TCDM_02411 UTP--glucose-1-phosphate uridylyltransferase, Trypanosoma cruzi

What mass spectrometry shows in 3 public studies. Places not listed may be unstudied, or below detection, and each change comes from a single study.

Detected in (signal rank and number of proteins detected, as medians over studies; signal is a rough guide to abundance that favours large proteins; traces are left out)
* cultured cells (Trypanosoma cruzi with Rattus norvegicus) [no. 430 of 3100 (1 study)]
* cultured cells [no. 590 of 3200 (3 studies, 450 to 1200)]
* cultured cells [no. 1200 of 1900 (1 study)]

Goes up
* metacyclic trypomastigotes vs epimastigotes — Trypanosoma cruzi Sylvio X10 metacyclic trypomastigotes purified from culture vs Trypanosoma cruzi Sylvio X10 epimastigotes from axenic culture — 1.7× (n=4)
* amastigotes vs epimastigotes — Trypanosoma cruzi Sylvio X10 amastigotes purified from infected H9-C2 cardiomyocyte cultures vs Trypanosoma cruzi Sylvio X10 epimastigotes from axenic culture — 1.5× (n=4)
* cell-derived trypomastigotes vs epimastigotes — Trypanosoma cruzi Sylvio X10 cell culture-derived trypomastigotes from infected H9-C2 cardiomyocyte cultures vs Trypanosoma cruzi Sylvio X10 epimastigotes from axenic culture — 2.2× (n=4)